**YIPF4 Protein YIPF, Sus scrofa**

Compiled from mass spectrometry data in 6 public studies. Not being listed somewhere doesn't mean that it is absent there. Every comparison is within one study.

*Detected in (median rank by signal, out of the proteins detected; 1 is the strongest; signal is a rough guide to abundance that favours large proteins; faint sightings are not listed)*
  pancreas	#2300 of 6500 (2 studies, 1800 to 2800)
  pancreatic ductal organoids	#3200 of 8300 (1 study)
  pituitary gland	#3000 of 6400 (1 study)
  liver	#3200 of 5600 (1 study)

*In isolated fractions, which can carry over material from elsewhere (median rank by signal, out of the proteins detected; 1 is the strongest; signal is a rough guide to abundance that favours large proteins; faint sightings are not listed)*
  gastric parietal cells, stimulation-associated vesicles	#490 of 2400 (1 study)